OsJ_31997, Protein TIC110, chloroplastic in Oryza sativa

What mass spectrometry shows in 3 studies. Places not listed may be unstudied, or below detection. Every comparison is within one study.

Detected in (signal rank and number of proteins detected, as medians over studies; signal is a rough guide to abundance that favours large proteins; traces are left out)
* seed: rank 180 of 6000 (1 study)

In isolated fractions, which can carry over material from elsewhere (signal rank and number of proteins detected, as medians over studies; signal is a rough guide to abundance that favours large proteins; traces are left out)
* mature grain, starch granules: rank 78 of 1200 (1 study)
* chloroplasts, membranes: rank 57 of 440 (1 study)

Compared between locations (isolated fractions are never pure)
* seed vs leaf [Oryza sativa]: 4.1x higher (n=3)